Sus scrofa GTF3C3 (General transcription factor 3C polypeptide 3 isoform 1) [A0A4X1VEY1]

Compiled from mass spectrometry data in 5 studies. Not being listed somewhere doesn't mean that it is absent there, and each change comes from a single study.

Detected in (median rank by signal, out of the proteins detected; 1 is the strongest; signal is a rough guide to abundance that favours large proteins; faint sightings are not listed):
granulosa cells [rank 1200 of 3700 (2 studies)]
pancreas [rank 3500 of 6000 (1 study)]
lung [rank 3700 of 6100 (1 study)]
pancreatic ductal organoids [rank 4700 of 8300 (1 study)]